# nsmce4a (Non-structural maintenance of chromosomes element 4), Xenopus laevis

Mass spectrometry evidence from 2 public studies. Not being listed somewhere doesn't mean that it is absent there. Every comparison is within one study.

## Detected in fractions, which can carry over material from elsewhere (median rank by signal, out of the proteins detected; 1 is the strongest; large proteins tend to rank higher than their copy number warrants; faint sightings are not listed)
- egg extract, chromatin: rank 360 of 1200 (1 study)

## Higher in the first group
- UV-C irradiated DNA vs untreated DNA — sperm chromatin re-isolated from Xenopus laevis egg extract — 1.6x (n=4)
- UV-C (2000 J/m2) treated vs untreated sperm chromatin, both in mock-depleted extract — chromatin-bound proteins from sperm chromatin incubated in Xenopus laevis egg extract — 1.9x (n=4)

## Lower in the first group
- Rev1 depletion vs mock depletion, on UV-C treated sperm chromatin — chromatin-bound proteins from sperm chromatin incubated in Xenopus laevis egg extract — 1.5x (n=4)